## Cupriavidus necator cbbGC – Glyceraldehyde-3-phosphate dehydrogenase, chromosomal [P50321]

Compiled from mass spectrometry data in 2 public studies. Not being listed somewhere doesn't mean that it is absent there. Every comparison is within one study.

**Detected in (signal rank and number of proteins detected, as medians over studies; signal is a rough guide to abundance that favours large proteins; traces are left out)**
cultured cells; #290 of 3100 (2 studies, 230 to 340)

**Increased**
Cupriavidus necator H16 cells from substrate-limited chemostats; dilution rate 0.25 per h vs 0.05 per h, both fructose-limited: 5.3-fold (n=4)

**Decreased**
Cupriavidus necator H16 strain 2071 autotrophic cultures; 5% CO2 vs 0.05% CO2: 5.9-fold (n=3)